# Dmel\CG11857 (Uncharacterized protein, isoform C), Drosophila melanogaster

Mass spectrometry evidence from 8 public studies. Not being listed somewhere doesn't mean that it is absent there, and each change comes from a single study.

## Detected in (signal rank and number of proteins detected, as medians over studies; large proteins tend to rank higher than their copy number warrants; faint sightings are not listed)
whole body; rank 1600 of 4300 (2 studies, 650 to 2500)
larva; rank 2100 of 5000 (1 study)
head; rank 2500 of 5300 (3 studies, 1800 to 3000)
prepupa; rank 3500 of 6900 (1 study)

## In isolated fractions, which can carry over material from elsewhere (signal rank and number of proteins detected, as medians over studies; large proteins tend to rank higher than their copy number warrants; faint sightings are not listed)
L2-4 cells, membranes; rank 270 of 3900 (1 study)
L2-4 cells, final pellet; rank 330 of 3300 (1 study)
L2-4 cells, soluble nuclear extract; rank 370 of 3800 (1 study)
L2-4 cells, chromatin; rank 630 of 3400 (1 study)
L2-4 cells, cytoplasm; rank 760 of 3300 (1 study)
Kc167 cells, nucleus; rank 960 of 3600 (1 study)

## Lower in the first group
P. entomophila infection (16 h) vs uninfected [dissected guts of adult female Drosophila melanogaster]: 2x (n=5)